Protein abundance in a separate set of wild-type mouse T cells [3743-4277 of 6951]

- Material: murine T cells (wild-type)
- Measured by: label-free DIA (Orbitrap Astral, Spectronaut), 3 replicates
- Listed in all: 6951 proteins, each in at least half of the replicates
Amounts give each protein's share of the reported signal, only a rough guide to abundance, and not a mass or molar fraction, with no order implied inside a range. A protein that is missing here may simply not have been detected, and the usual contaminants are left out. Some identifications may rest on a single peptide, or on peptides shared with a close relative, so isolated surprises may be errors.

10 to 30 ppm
- Abcb1b, ATP-dependent translocase ABCB1
- Abcb7, Iron-sulfur clusters transporter ABCB7, mitochondrial
- Abcc1, Multidrug resistance-associated protein 1
- Abcd1, ATP-binding cassette sub-family D member 1
- Abcd3, ATP-binding cassette sub-family D member 3
- Abi3, ABI gene family member 3
- Abt1, Activator of basal transcription 1
- Acap2, Arf-GAP with coiled-coil, ANK repeat and PH domain-containing protein 2
- Acot11, Acyl-coenzyme A thioesterase 11
- Acox1, Peroxisomal acyl-coenzyme A oxidase 1
- Acsf2, Medium-chain acyl-CoA ligase ACSF2, mitochondrial
- Acsf3, Malonate--CoA ligase ACSF3, mitochondrial
- Acsl1, Long-chain-fatty-acid--CoA ligase 1
- Afdn, Afadin
- Afg3l1, Mitochondrial inner membrane m-AAA protease component AFG3L1
- Agap3, Arf-GAP with GTPase, ANK repeat and PH domain-containing protein 3
- Agpat3, 1-acyl-sn-glycerol-3-phosphate acyltransferase gamma
- Agpat5, 1-acyl-sn-glycerol-3-phosphate acyltransferase epsilon
- Akap9, A-kinase anchor protein 9
- Akt1s1, Proline-rich AKT1 substrate 1
- Aldh4a1, Delta-1-pyrroline-5-carboxylate dehydrogenase, mitochondrial
- Alg2, Alpha-1,3/1,6-mannosyltransferase ALG2
- Anapc4, Anaphase-promoting complex subunit 4
- Ankrd28, Serine/threonine-protein phosphatase 6 regulatory ankyrin repeat subunit A
- Ankrd54, Ankyrin repeat domain-containing protein 54
- Ap1s3, AP-1 complex subunit sigma-3
- Ap2s1, AP-2 complex subunit sigma
- Ap3m2, AP-3 complex subunit mu-2
- Aplf, Aprataxin and PNK-like factor
- Arfgef2, Brefeldin A-inhibited guanine nucleotide-exchange protein 2
- Arhgef12, Rho guanine nucleotide exchange factor 12
- Arid1b, AT-rich interactive domain-containing protein 1B
- Arid3a, AT-rich interactive domain-containing protein 3A
- Ark2n, Protein ARK2N
- Arnt, Aryl hydrocarbon receptor nuclear translocator
- As3mt, Arsenite methyltransferase
- Asap1, Arf-GAP with SH3 domain, ANK repeat and PH domain-containing protein 1
- Aspm, Abnormal spindle-like microcephaly-associated protein homolog
- Atg4b, Cysteine protease ATG4B
- Atl1, Atlastin-1
- Atxn3, Ataxin-3
- Aurkaip1, Small ribosomal subunit protein mS38
- Bag4, BAG family molecular chaperone regulator 4
- Bloc1s1, Biogenesis of lysosome-related organelles complex 1 subunit 1
- Bloc1s3, Biogenesis of lysosome-related organelles complex 1 subunit 3
- Bloc1s5, Biogenesis of lysosome-related organelles complex 1 subunit 5
- Borcs5, BLOC-1-related complex subunit 5
- Braf, Serine/threonine-protein kinase B-raf
- Brd8, Bromodomain-containing protein 8
- Brpf3, Bromodomain and PHD finger-containing protein 3
- Bsdc1, BSD domain-containing protein 1
- Cactin, Splicing factor Cactin
- Cand2, Cullin-associated NEDD8-dissociated protein 2
- Card11, Caspase recruitment domain-containing protein 11
- Casp2, Caspase-2
- Ccdc117, Coiled-coil domain-containing protein 117
- Ccdc127, Coiled-coil domain-containing protein 127
- Ccdc93, Coiled-coil domain-containing protein 93
- Cd226, CD226 antigen
- Cd244, Natural killer cell receptor 2B4
- Cd247, T-cell surface glycoprotein CD3 zeta chain
- Cd82, CD82 antigen
- Cdc27, Cell division cycle protein 27 homolog
- Cdca3, Cell division cycle-associated protein 3
- Cdk12, Cyclin-dependent kinase 12
- Cdk17, Cyclin-dependent kinase 17
- Cdk5, Cyclin-dependent kinase 5
- Cdk5rap2, CDK5 regulatory subunit-associated protein 2
- Cenpe, Centromere-associated protein E
- Cenpv, Centromere protein V
- Cep128, Centrosomal protein of 128 kDa
- Cep152, Centrosomal protein of 152 kDa
- Cep250, Centrosome-associated protein CEP250
- Cep63, Centrosomal protein of 63 kDa
- Cfap36, Cilia- and flagella-associated protein 36
- Chchd5, Coiled-coil-helix-coiled-coil-helix domain-containing protein 5
- Chd2, Chromodomain-helicase-DNA-binding protein 2
- Chek1, Serine/threonine-protein kinase Chk1
- Chkb, Choline/ethanolamine kinase
- Chuk, Inhibitor of nuclear factor kappa-B kinase subunit alpha
- Ciao3, Cytosolic iron-sulfur assembly component 3
- Clcc1, Chloride channel CLIC-like protein 1
- Clcn3, H(+)/Cl(-) exchange transporter 3
- Clip2, CAP-Gly domain-containing linker protein 2
- Cmtm6, CKLF-like MARVEL transmembrane domain-containing protein 6
- Cnot7, CCR4-NOT transcription complex subunit 7
- Cobl, Protein cordon-bleu
- Commd1, COMM domain-containing protein 1
- Commd6, COMM domain-containing protein 6
- Coq3, Ubiquinone biosynthesis O-methyltransferase, mitochondrial
- Coq7, NADPH-dependent 3-demethoxyubiquinone 3-hydroxylase, mitochondrial
- Cox6a1, Cytochrome c oxidase subunit 6A1, mitochondrial
- Crk, Adapter molecule crk
- Crtc2, CREB-regulated transcription coactivator 2
- Ctcf, Transcriptional repressor CTCF
- Ctnna1, Catenin alpha-1
- Ctsw, Cathepsin W
- Ctu1, Cytoplasmic tRNA 2-thiolation protein 1
- Cyb5b, Cytochrome b5 type B
- Cyld, Ubiquitin carboxyl-terminal hydrolase CYLD
- Dab2ip, Disabled homolog 2-interacting protein
- Dap3, Small ribosomal subunit protein mS29
- Dapk2, Death-associated protein kinase 2
- Dcp2, m7GpppN-mRNA hydrolase
- Dcun1d3, DCN1-like protein 3
- Ddb2, DNA damage-binding protein 2
- Ddx31, ATP-dependent DNA helicase DDX31
- Ddx54, ATP-dependent RNA helicase DDX54
- Ddx55, ATP-dependent RNA helicase DDX55
- Dennd11, DENN domain-containing protein 11
- Dennd1b, DENN domain-containing protein 1B
- Dhodh, Dihydroorotate dehydrogenase (quinone), mitochondrial
- Dhrs11, Dehydrogenase/reductase SDR family member 11
- Dnah1, Dynein axonemal heavy chain 1
- Dnajc15, DnaJ homolog subfamily C member 15
- Dnajc17, DnaJ homolog subfamily C member 17
- Dnm3, Dynamin-3
- Dpagt1, UDP-N-acetylglucosamine--dolichyl-phosphate N-acetylglucosaminephosphotransferase
- Dph2, 2-(3-amino-3-carboxypropyl)histidine synthase subunit 2
- Dpp8, Dipeptidyl peptidase 8
- Dus2, tRNA-dihydrouridine(20) synthase [NAD(P)+]-like
- Dusp12, Dual specificity protein phosphatase 12
- Dusp3, Dual specificity protein phosphatase 3
- Dym, Dymeclin
- Eaf1, ELL-associated factor 1
- Efr3a, Protein EFR3 homolog A
- Ehmt1, Histone-lysine N-methyltransferase EHMT1
- Elp6, Elongator complex protein 6
- Emc4, ER membrane protein complex subunit 4
- Entpd5, Ectonucleoside triphosphate diphosphohydrolase 5
- Ep300, Histone acetyltransferase p300
- Ephx1, Epoxide hydrolase 1
- Epm2aip1, EPM2A-interacting protein 1
- Erc1, ELKS/Rab6-interacting/CAST family member 1
- Ercc1, DNA excision repair protein ERCC-1
- Ercc2, General transcription and DNA repair factor IIH helicase subunit XPD
- Erlin2, Erlin-2
- Ero1b, ERO1-like protein beta
- Exoc5, Exocyst complex component 5
- Fadd, FAS-associated death domain protein
- Fam118b, Protein FAM118B
- Fam91a1, Protein FAM91A1
- Fbxo3, F-box only protein 3
- Fbxo30, F-box only protein 30
- Fbxo5, F-box only protein 5
- Fbxo6, F-box only protein 6
- Fbxw11, F-box/WD repeat-containing protein 11
- Fcf1, rRNA-processing protein FCF1 homolog
- Fdx2, Ferredoxin-2, mitochondrial
- Fhod1, FH1/FH2 domain-containing protein 1
- Foxo1, Forkhead box protein O1
- Frmd8, FERM domain-containing protein 8
- Ftsj1, tRNA (cytidine(32)/guanosine(34)-2'-O)-methyltransferase
- Fundc2, FUN14 domain-containing protein 2
- Gab3, GRB2-associated-binding protein 3
- Galnt6, Polypeptide N-acetylgalactosaminyltransferase 6
- Gdpgp1, GDP-D-glucose phosphorylase 1
- Gemin2, Gem-associated protein 2
- Gfer, FAD-linked sulfhydryl oxidase ALR
- Gipc1, PDZ domain-containing protein GIPC1
- Gk, Glycerol kinase
- Gle1, mRNA export factor GLE1
- Gnl2, Nucleolar GTP-binding protein 2
- Golga7, Golgin subfamily A member 7
- Golim4, Golgi integral membrane protein 4
- Gosr1, Golgi SNAP receptor complex member 1
- Gpatch11, G patch domain-containing protein 11
- Gpatch4, G patch domain-containing protein 4
- Gripap1, GRIP1-associated protein 1
- Gskip, GSK3B-interacting protein
- Gstt3, Glutathione S-transferase theta-3
- Gstz1, Maleylacetoacetate isomerase
- Gtf2a1, Transcription initiation factor IIA subunit 1
- Gtf2h2, General transcription factor IIH subunit 2
- Gtf3c1, General transcription factor 3C polypeptide 1
- Gzmg, Granzyme G
- Hacd3, Very-long-chain (3R)-3-hydroxyacyl-CoA dehydratase 3
- Hagh, Hydroxyacylglutathione hydrolase, mitochondrial
- Haus2, HAUS augmin-like complex subunit 2
- Hbs1l, HBS1-like protein
- Hccs, Holocytochrome c-type synthase
- Hdac4, Histone deacetylase 4
- Heatr6, HEAT repeat-containing protein 6
- Hemk2, Methyltransferase HEMK2
- Hook3, Protein Hook homolog 3
- Hspbap1, HSPB1-associated protein 1
- Ifngr1, Interferon gamma receptor 1
- Ikzf3, Zinc finger protein Aiolos
- Ilvbl, 2-hydroxyacyl-CoA lyase 2
- Imp3, U3 small nucleolar ribonucleoprotein protein IMP3
- Inip, SOSS complex subunit C
- Ints12, Integrator complex subunit 12
- Itch, E3 ubiquitin-protein ligase Itchy
- Itpr1, Inositol 1,4,5-trisphosphate-gated calcium channel ITPR1
- Itpr3, Inositol 1,4,5-trisphosphate-gated calcium channel ITPR3
- Jak1, Tyrosine-protein kinase JAK1
- Jaml, Junctional adhesion molecule-like
- Jmjd6, Bifunctional arginine demethylase and lysyl-hydroxylase JMJD6
- Kdm4b, Lysine-specific demethylase 4B
- Kif16b, Kinesin-like protein KIF16B
- Kif20b, Kinesin-like protein KIF20B
- Kif3a, Kinesin-like protein KIF3A
- Kif3b, Kinesin-like protein KIF3B
- Kmt2a, Histone-lysine N-methyltransferase 2A
- Kmt2d, Histone-lysine N-methyltransferase 2D
- Knl1, Outer kinetochore KNL1 complex subunit KNL1
- Kntc1, Kinetochore-associated protein 1
- Kras, GTPase KRas
- Ksr1, Kinase suppressor of Ras 1
- Lactb, Serine beta-lactamase-like protein LACTB, mitochondrial
- Lamp2, Lysosome-associated membrane glycoprotein 2
- Lars2, Probable leucine--tRNA ligase, mitochondrial
- Ldah, Lipid droplet-associated hydrolase
- Lhpp, Phospholysine phosphohistidine inorganic pyrophosphate phosphatase
- Lime1, Lck-interacting transmembrane adapter 1
- Lipa, Lysosomal acid lipase/cholesteryl ester hydrolase
- Lipe, Hormone-sensitive lipase
- Llph, Protein LLP homolog
- Lmf2, Lipase maturation factor 2
- Lonp2, Lon protease homolog 2, peroxisomal
- Lpcat3, Lysophospholipid acyltransferase 5
- Lrrfip2, Leucine-rich repeat flightless-interacting protein 2
- Lrrk1, Leucine-rich repeat serine/threonine-protein kinase 1
- LRWD1, Leucine-rich repeat and WD repeat-containing protein 1
- Lsm11, U7 snRNA-associated Sm-like protein LSm11
- Lsm14b, Protein LSM14 homolog B
- Ltb4r, Leukotriene B4 receptor 1
- Macrod1, ADP-ribose glycohydrolase MACROD1
- Maea, E3 ubiquitin-protein transferase MAEA
- Manba, Beta-mannosidase
- Map2k7, Dual specificity mitogen-activated protein kinase kinase 7
- Map3k2, Mitogen-activated protein kinase kinase kinase 2
- Map3k4, Mitogen-activated protein kinase kinase kinase 4
- Map4k2, Mitogen-activated protein kinase kinase kinase kinase 2
- Map4k4, Mitogen-activated protein kinase kinase kinase kinase 4
- Marcks, Myristoylated alanine-rich C-kinase substrate
- Marf1, Meiosis regulator and mRNA stability factor 1
- Mark2, Serine/threonine-protein kinase MARK2
- Mbnl2, Muscleblind-like protein 2
- Mbnl3, Muscleblind-like protein 3
- Mcf2l, Guanine nucleotide exchange factor DBS
- Mdc1, Mediator of DNA damage checkpoint protein 1
- Mea1, Male-enhanced antigen 1
- Meaf6, Chromatin modification-related protein MEAF6
- Med10, Mediator of RNA polymerase II transcription subunit 10
- Mettl3, N(6)-adenosine-methyltransferase catalytic subunit METTL3
- Mff, Mitochondrial fission factor
- Mgat1, Alpha-1,3-mannosyl-glycoprotein 2-beta-N-acetylglucosaminyltransferase
- Mgat3, Beta-1,4-mannosyl-glycoprotein 4-beta-N-acetylglucosaminyltransferase
- Mitd1, MIT domain-containing protein 1
- Mkrn1, E3 ubiquitin-protein ligase makorin-1
- Mnat1, CDK-activating kinase assembly factor MAT1
- Mon2, Protein MON2 homolog
- Mrpl10, Large ribosomal subunit protein uL10m
- Mrpl11, Large ribosomal subunit protein uL11m
- Mrpl17, Large ribosomal subunit protein bL17m
- Mrpl18, Large ribosomal subunit protein uL18m
- Mrpl28, Large ribosomal subunit protein bL28m
- Mrpl30, Large ribosomal subunit protein uL30m
- Mrpl37, Large ribosomal subunit protein mL37
- Mrpl39, Large ribosomal subunit protein mL39
- Mrpl40, Large ribosomal subunit protein mL40
- Mrpl53, Large ribosomal subunit protein mL53
- Mrps12, Small ribosomal subunit protein uS12m
- Mrps31, Small ribosomal subunit protein mS31
- Mrps35, Small ribosomal subunit protein mS35
- Mrps7, Small ribosomal subunit protein uS7m
- Mrps9, Small ribosomal subunit protein uS9m
- Mtf2, Metal-response element-binding transcription factor 2
- Mtmr2, Phosphatidylinositol-3,5-bisphosphate 3-phosphatase MTMR2
- Mtor, Serine/threonine-protein kinase mTOR
- Mtss1, Protein MTSS 1
- Mycbp2, E3 ubiquitin-protein ligase MYCBP2
- Myh14, Myosin-14
- Naa16, N-alpha-acetyltransferase 16, NatA auxiliary subunit
- Nacc1, Nucleus accumbens-associated protein 1
- Nadk2, NAD kinase 2, mitochondrial
- Ncapd3, Condensin-2 complex subunit D3
- Ncdn, Neurochondrin
- Ncf1, Neutrophil cytosol factor 1
- Ncoa3, Nuclear receptor coactivator 3
- Ncoa6, Nuclear receptor coactivator 6
- Ndc80, Kinetochore protein NDC80 homolog
- Ndufa12, NADH dehydrogenase [ubiquinone] 1 alpha subcomplex subunit 12
- Ndufa6, NADH dehydrogenase [ubiquinone] 1 alpha subcomplex subunit 6
- Ndufaf2, NADH dehydrogenase [ubiquinone] 1 alpha subcomplex assembly factor 2
- Ndufs4, NADH dehydrogenase [ubiquinone] iron-sulfur protein 4, mitochondrial
- Ndufs8, NADH dehydrogenase [ubiquinone] iron-sulfur protein 8, mitochondrial
- Ndufv3, NADH dehydrogenase [ubiquinone] flavoprotein 3, mitochondrial
- Necap1, Adaptin ear-binding coat-associated protein 1
- Nemp1, Nuclear envelope integral membrane protein 1
- Nfrkb, Nuclear factor related to kappa-B-binding protein
- Nipbl, Nipped-B-like protein
- Nipsnap2, Protein NipSnap homolog 2
- Nkiras2, NF-kappa-B inhibitor-interacting Ras-like protein 2
- Nmrk1, Nicotinamide riboside kinase 1
- Nol12, Nucleolar protein 12
- Nol7, U3 small nucleolar RNA-associated protein NOL7
- Nop53, Ribosome biogenesis protein NOP53
- Npc1, NPC intracellular cholesterol transporter 1
- Nr3c1, Glucocorticoid receptor
- Nsmce1, Non-structural maintenance of chromosomes element 1 homolog
- Nsmce3, Non-structural maintenance of chromosomes element 3 homolog
- Nucb2, Nucleobindin-2
- Nudt10/Nudt11, Diphosphoinositol polyphosphate phosphohydrolase 3-alpha
- Nuf2, Kinetochore protein Nuf2
- Nup42, Nucleoporin NUP42
- Oas3, 2'-5'-oligoadenylate synthase 3
- Odr4, Protein odr-4 homolog
- Optn, Optineurin
- Orc2, Origin recognition complex subunit 2
- Os9, Protein OS-9
- Otud7b, OTU domain-containing protein 7B
- Oxa1l, Mitochondrial inner membrane protein OXA1L
- Oxsm, 3-oxoacyl-[acyl-carrier-protein] synthase, mitochondrial
- Pank4, 4'-phosphopantetheine phosphatase
- Parp2, Poly [ADP-ribose] polymerase 2
- Parp4, Protein mono-ADP-ribosyltransferase PARP4
- Paxip1, PAX-interacting protein 1
- Pcf11, Pre-mRNA cleavage complex 2 protein Pcf11
- Pcyox1, Prenylcysteine oxidase 1
- Pdcd1, Programmed cell death protein 1
- Pde6d, Retinal rod rhodopsin-sensitive cGMP 3',5'-cyclic phosphodiesterase subunit delta
- Pgghg, Protein-glucosylgalactosylhydroxylysine glucosidase
- Phf23, PHD finger protein 23
- Phrf1, PHD and RING finger domain-containing protein 1
- Phykpl, 5-phosphohydroxy-L-lysine phospho-lyase
- Pi4k2a, Phosphatidylinositol 4-kinase type 2-alpha
- Pigs, GPI-anchor transamidase component PIGS
- Pigt, GPI-anchor transamidase component PIGT
- Pik3r5, Phosphoinositide 3-kinase regulatory subunit 5
- Pimreg, Protein PIMREG
- Plekhf1, Pleckstrin homology domain-containing family F member 1
- Pnisr, Arginine/serine-rich protein PNISR
- Pofut1, GDP-fucose protein O-fucosyltransferase 1
- Pofut2, GDP-fucose protein O-fucosyltransferase 2
- Polb, DNA polymerase beta
- Pold4, DNA polymerase delta subunit 4
- Poldip2, Polymerase delta-interacting protein 2
- Pole2, DNA polymerase epsilon subunit 2
- Polk, DNA polymerase kappa
- Polr2g, DNA-directed RNA polymerase II subunit RPB7
- Pom121, Nuclear envelope pore membrane protein POM 121
- Pop4, Ribonuclease P protein subunit p29
- Ppa2, Inorganic pyrophosphatase 2, mitochondrial
- Ppip5k2, Inositol hexakisphosphate and diphosphoinositol-pentakisphosphate kinase 2
- Ppp1r12c, Protein phosphatase 1 regulatory subunit 12C
- Ppp4r1, Serine/threonine-protein phosphatase 4 regulatory subunit 1
- Prkdc, DNA-dependent protein kinase catalytic subunit
- Prkra, Interferon-inducible double-stranded RNA-dependent protein kinase activator A
- Prpf18, Pre-mRNA-splicing factor 18
- Ptcd2, Pentatricopeptide repeat-containing protein 2, mitochondrial
- Ptcd3, Small ribosomal subunit protein mS39
- Pten, Phosphatidylinositol 3,4,5-trisphosphate 3-phosphatase and dual-specificity protein phosphatase PTEN
- Pter, N-acetyltaurine hydrolase
- Ptges2, Prostaglandin E synthase 2
- Ptpn12, Tyrosine-protein phosphatase non-receptor type 12
- Pttg1, Securin
- Pus7l, Pseudouridylate synthase PUS7L
- Q8R3Y5, Uncharacterized protein C19orf47 homolog
- Q91V76, Ester hydrolase C11orf54 homolog
- Q9CWU4, UPF0690 protein C1orf52 homolog
- R3hcc1, R3H and coiled-coil domain-containing protein 1
- Rab22a, Ras-related protein Rab-22A
- Rad17, Cell cycle checkpoint protein RAD17
- Rad51, DNA repair protein RAD51 homolog 1
- Rad51ap1, RAD51-associated protein 1
- Rad54l2, Helicase ARIP4
- Raf1, RAF proto-oncogene serine/threonine-protein kinase
- Rai1, Retinoic acid-induced protein 1
- Rai14, Ankycorbin
- Rala, Ras-related protein Ral-A
- Ralgapb, Ral GTPase-activating protein subunit beta
- Rasa3, Ras GTPase-activating protein 3
- Rbm12b2, RNA-binding protein 12B-B
- REFSEQ
- Retreg3, Reticulophagy regulator 3
- Rex1bd, Required for excision 1-B domain-containing protein
- Rfxap, Regulatory factor X-associated protein
- Rgs3, Regulator of G-protein signaling 3
- Ripk2, Receptor-interacting serine/threonine-protein kinase 2
- Rmc1, Regulator of MON1-CCZ1 complex
- Rmdn3, Regulator of microtubule dynamics protein 3
- Rmnd5a, E3 ubiquitin-protein ligase RMND5A
- Rnf123, E3 ubiquitin-protein ligase RNF123
- Rnf14, E3 ubiquitin-protein ligase RNF14
- Rnpc3, RNA-binding region-containing protein 3
- RO60, RNA-binding protein Ro60
- Rpap1, RNA polymerase II-associated protein 1
- Rpf2, Ribosome production factor 2 homolog
- Rpp38, Ribonuclease P protein subunit p38
- Rprd1a, Regulation of nuclear pre-mRNA domain-containing protein 1A
- Rps6ka4, Ribosomal protein S6 kinase alpha-4
- Rptor, Regulatory-associated protein of mTOR
- Rrp8, Ribosomal RNA-processing protein 8
- Rsrc1, Serine/Arginine-related protein 53
- Rtf2, Replication termination factor 2
- Rufy1, RUN and FYVE domain-containing protein 1
- Saal1, Protein SAAL1
- Samd9l, Sterile alpha motif domain-containing protein 9-like
- Scarb2, Lysosome membrane protein 2
- Scd2, Stearoyl-CoA desaturase 2
- Scfd2, Sec1 family domain-containing protein 2
- Sel1l, Protein sel-1 homolog 1
- Selenoo, Protein adenylyltransferase SelO, mitochondrial
- Serhl, Serine hydrolase-like protein
- Setd1b, Histone-lysine N-methyltransferase SETD1B
- Sft2d2, Vesicle transport protein SFT2B
- Sh3bp2, SH3 domain-binding protein 2
- Sirt1, NAD-dependent protein deacetylase sirtuin-1
- Ska2, SKA complex subunit 2
- Slain1, SLAIN motif-containing protein 1
- Slc4a7, Sodium bicarbonate cotransporter 3
- Slc7a6os, Probable RNA polymerase II nuclear localization protein SLC7A6OS
- Slfn1, Schlafen family member 1
- Smarcad1, SWI/SNF-related matrix-associated actin-dependent regulator of chromatin subfamily A containing DEAD/H box 1
- Smarcd1, SWI/SNF-related matrix-associated actin-dependent regulator of chromatin subfamily D member 1
- Smc5, Structural maintenance of chromosomes protein 5
- Smg6, Telomerase-binding protein EST1A
- Snapin, SNARE-associated protein Snapin
- Sncb, Beta-synuclein
- Snip1, Smad nuclear-interacting protein 1
- Spats2, Spermatogenesis-associated serine-rich protein 2
- Spc24, Kinetochore protein Spc24
- Spen, Msx2-interacting protein
- Spg21, Maspardin
- Spin1, Spindlin-1
- Sqle, Squalene monooxygenase
- Srpra, Signal recognition particle receptor subunit alpha
- Ssbp3, Single-stranded DNA-binding protein 3
- St14, Suppressor of tumorigenicity 14 protein homolog
- Stard4, StAR-related lipid transfer protein 4
- Stat2, Signal transducer and activator of transcription 2
- Stk38l, Serine/threonine-protein kinase 38-like
- Stn1, CST complex subunit STN1
- Stx8, Syntaxin-8
- Stxbp3, Syntaxin-binding protein 3
- Suds3, Sin3 histone deacetylase corepressor complex component SDS3
- Sumf2, Inactive C-alpha-formylglycine-generating enzyme 2
- Sumo3, Small ubiquitin-related modifier 3
- Surf1, Surfeit locus protein 1
- Syngr3, Synaptogyrin-3
- Sypl1, Synaptophysin-like protein 1
- Sytl1, Synaptotagmin-like protein 1
- Tab2, TGF-beta-activated kinase 1 and MAP3K7-binding protein 2
- Taco1, Translational activator of cytochrome c oxidase 1
- Taf12, Transcription initiation factor TFIID subunit 12
- Tapbpl, Tapasin-related protein
- Tax1bp1, Tax1-binding protein 1 homolog
- Tbc1d13, TBC1 domain family member 13
- Tbc1d25, TBC1 domain family member 25
- Tbc1d2b, TBC1 domain family member 2B
- Tbpl1, TATA box-binding protein-like 1
- Tdrd3, Tudor domain-containing protein 3
- Tent4b, Terminal nucleotidyltransferase 4B
- Tep1, Telomerase protein component 1
- Tjp2, Tight junction protein 2
- Tk1, Thymidine kinase, cytosolic
- Tmco1, Calcium load-activated calcium channel
- Tmem11, Transmembrane protein 11, mitochondrial
- Tmem126a, Transmembrane protein 126A
- Tmem165, Putative divalent cation/proton antiporter TMEM165
- Tmem209, Transmembrane protein 209
- Tmf1, TATA element modulatory factor
- Tmlhe, Trimethyllysine dioxygenase, mitochondrial
- Tnfaip8, Tumor necrosis factor alpha-induced protein 8
- Tnfrsf4, Tumor necrosis factor receptor superfamily member 4
- Tnip2, TNFAIP3-interacting protein 2
- Tom1l2, TOM1-like protein 2
- Tomm20, Mitochondrial import receptor subunit TOM20 homolog
- Top2b, DNA topoisomerase 2-beta
- Top3b, DNA topoisomerase 3-beta-1
- Tor1a, Torsin-1A
- Tpcn1, Two pore calcium channel protein 1
- Traf2, TNF receptor-associated factor 2
- Trafd1, TRAF-type zinc finger domain-containing protein 1
- Trappc1, Trafficking protein particle complex subunit 1
- Trappc9, Trafficking protein particle complex subunit 9
- Triap1, TP53-regulated inhibitor of apoptosis 1
- Trim21, E3 ubiquitin-protein ligase TRIM21
- Trim34a, E3 ubiquitin-protein ligase TRIM34A
- Trmt1l, tRNA (guanine(27)-N(2))-dimethyltransferase
- Trrap, Transformation/transcription domain-associated protein
- Tsen34, tRNA-splicing endonuclease subunit Sen34
- Ttc7a, Tetratricopeptide repeat protein 7A
- Ttc9c, Tetratricopeptide repeat protein 9C
- Ttf1, Transcription termination factor 1
- Ttf2, Transcription termination factor 2
- Tube1, Tubulin epsilon chain
- Tyw5, tRNA wybutosine-synthesizing protein 5
- Ubac2, Ubiquitin-associated domain-containing protein 2
- Ubap1, Ubiquitin-associated protein 1
- Ube2f, NEDD8-conjugating enzyme UBE2F
- Ube2g2, Ubiquitin-conjugating enzyme E2 G2
- Ube2h, Ubiquitin-conjugating enzyme E2 H
- Ube3c, Ubiquitin-protein ligase E3C
- Ube4a, Ubiquitin conjugation factor E4 A
- Ubfd1, Ubiquitin domain-containing protein UBFD1
- Ubr1, E3 ubiquitin-protein ligase UBR1
- Uimc1, BRCA1-A complex subunit RAP80
- Ulk1, Serine/threonine-protein kinase ULK1
- Unk, RING finger protein unkempt homolog
- Usf2, Upstream stimulatory factor 2
- Usp3, Ubiquitin carboxyl-terminal hydrolase 3
- Usp34, Ubiquitin carboxyl-terminal hydrolase 34
- Usp38, Ubiquitin carboxyl-terminal hydrolase 38
- Usp42, Ubiquitin carboxyl-terminal hydrolase 42
- Vamp7, Vesicle-associated membrane protein 7
- Vps11, Vacuolar protein sorting-associated protein 11 homolog
- Vps13c, Intermembrane lipid transfer protein VPS13C
- Vps26c, Vacuolar protein sorting-associated protein 26C
- Vps39, Vam6/Vps39-like protein
- Washc4, WASH complex subunit 4
- Washc5, WASH complex subunit 5
- Wdr11, WD repeat-containing protein 11
- Wdr45, WD repeat domain phosphoinositide-interacting protein 4
- Wdr46, WD repeat-containing protein 46
- Wdr76, WD repeat-containing protein 76
- Wdr81, WD repeat-containing protein 81
- Xdh, Xanthine dehydrogenase/oxidase
- Yars2, Tyrosine--tRNA ligase, mitochondrial
- Yju2, Splicing factor YJU2
- Zer1, Protein zer-1 homolog
- Zfpl1, Zinc finger protein-like 1
- Zgpat, Zinc finger CCCH-type with G patch domain-containing protein
- Zmym4, Zinc finger MYM-type protein 4
- Znf106, Zinc finger protein 106
- Znf511, Zinc finger protein 511
- Znf592, Zinc finger protein 592
- Znf598, E3 ubiquitin-protein ligase ZNF598
- Znf608, Zinc finger protein 608
- Znf654, Zinc finger protein 654
- Znf706, Zinc finger protein 706
- Znrf2, E3 ubiquitin-protein ligase ZNRF2
- Zrsr2, U2 small nuclear ribonucleoprotein auxiliary factor 35 kDa subunit-related protein 2